**Partners of T354M versus wild-type GFP-WDR34 in human RPE1 cells**

WDR34 (DYNC2I2) is an intermediate chain of dynein-2, the retrograde motor of the primary cilium, and patient mutations in it cause skeletal ciliopathies. RPE1 cells lacking WDR34 were made to stably express GFP-tagged WDR34 carrying the T354M substitution or the wild-type protein. Proteins were crosslinked with DSP in cells and captured on anti-GFP beads. Subunits of the TRiC/CCT chaperonin and prefoldin help fold WD40-repeat proteins such as WDR34.

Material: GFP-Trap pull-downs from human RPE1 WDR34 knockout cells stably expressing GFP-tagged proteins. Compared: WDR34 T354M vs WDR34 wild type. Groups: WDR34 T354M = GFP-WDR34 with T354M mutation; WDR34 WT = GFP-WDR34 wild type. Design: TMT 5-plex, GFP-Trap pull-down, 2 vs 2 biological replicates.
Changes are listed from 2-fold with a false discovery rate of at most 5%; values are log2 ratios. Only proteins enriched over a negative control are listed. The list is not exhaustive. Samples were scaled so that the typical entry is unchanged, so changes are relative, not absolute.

Of 1747 proteins compared, 21 were higher and 4 lower in “WDR34 T354M” than in “WDR34 WT”.

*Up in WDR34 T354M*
HSPA1B (Heat shock 70 kDa protein 1B): +2.2, 2/2 agree, q=0.02; HEL-S-72p (Epididymis luminal protein 33): +1.5, 2/2 agree, q=0.02; A8K690 (cDNA FLJ76863, highly similar to Homo sapiens stress-induced-phosphoprotein 1 (Hsp70/Hsp90-organizing protein) (STIP1), mRNA): +1.3, 2/2 agree, q=0.02; CCT6A (Chaperonin containing TCP1, subunit 6A (Zeta 1), isoform CRA_a): +1.2, 2/2 agree, q=0.02; SETDB1 (Histone-lysine N-methyltransferase SETDB1): +1.2, 2/2 agree, q=0.03; TCP1 (T-complex protein 1 subunit alpha): +1.2, 2/2 agree, q=0.02; CCT4 (T-complex protein 1 subunit delta): +1.2, 2/2 agree, q=0.02; DNAJA1 (DnaJ homolog subfamily A member 1): +1.2, 2/2 agree, q=0.02; EL52 (Epididymis luminal secretory protein 52): +1.2, 2/2 agree, q=0.02; Q59H77 (T-complex protein 1 subunit gamma): +1.2, 2/2 agree, q=0.02; PFDN5 (Prefoldin subunit 5): +1.2, 2/2 agree, q=0.03; Q53HV2 (T-complex protein 1 subunit eta): +1.2, 2/2 agree, q=0.02; HEL-S-69 (Epididymis secretory protein Li 69): +1.2, 2/2 agree, q=0.02; SGTA (Small glutamine-rich tetratricopeptide repeat-containing protein alpha): +1.1, 2/2 agree, q=0.04; HEL-S-100n (CCT-beta): +1.1, 2/2 agree, q=0.02; FKBP5 (Peptidyl-prolyl cis-trans isomerase FKBP5): +1.1, 2/2 agree, q=0.02; CCT8 (T-complex protein 1 subunit theta): +1.1, 2/2 agree, q=0.02; PFDN1 (Prefoldin subunit 1): +1.1, 2/2 agree, q=0.02; CACYBP (Calcyclin-binding protein): +1.1, 2/2 agree, q=0.02; HSPA4 (Heat shock 70 kDa protein 4): +1.0, 2/2 agree, q=0.02; RUVBL1 (RuvB-like helicase): +1.0, 2/2 agree, q=0.04.

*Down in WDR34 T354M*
DYNC2LI1 (Cytoplasmic dynein 2 light intermediate chain 1): -2.2, 2/2 agree, q=0.02; DYNLT2B (Dynein light chain Tctex-type protein 2B): -2.0, 2/2 agree, q=0.02; DYNC2I1 (Cytoplasmic dynein 2 intermediate chain 1): -1.9, 2/2 agree, q=0.02; DYNLRB1 (Dynein light chain roadblock-type 1): -1.1, 2/2 agree, q=0.02.

The T354M mutant binds more folding machinery: TRiC/CCT chaperonin subunits, prefoldin, HSP70 and HSP90 with co-chaperones such as FKBP5 and SGTA. At the same time it recovers less of other dynein-2 subunits, including WDR60 (DYNC2I1), DYNC2LI1, DYNLT2B and DYNLRB1. This pattern fits a WD40 domain that folds poorly and is held by chaperones instead of assembling into the motor complex.